**At3g62920 ((thale cress) hypothetical protein), Arabidopsis thaliana**

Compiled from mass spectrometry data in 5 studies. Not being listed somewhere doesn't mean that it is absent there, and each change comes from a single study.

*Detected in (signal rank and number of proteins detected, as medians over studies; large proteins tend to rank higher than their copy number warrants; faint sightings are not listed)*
- root	rank 2100 of 7600 (3 studies, 2000 to 2400)

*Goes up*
- nitrogen starvation vs control with nitrogen, in atg5 knockout — Arabidopsis thaliana plants — 1.8x (n=4)
- nitrogen starvation vs control with nitrogen, in atg7 knockout — Arabidopsis thaliana plants — 1.8x (n=4)

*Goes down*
- nitrogen starvation vs control with nitrogen — Arabidopsis thaliana Col-0 plants — 2.1x (n=4)

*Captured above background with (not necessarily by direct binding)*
- MTF BirA mitochondrial pull-down vs wild-type control pull-down — streptavidin pull-downs of mitochondria from Arabidopsis thaliana root cell cultures — 2.2x (n=3)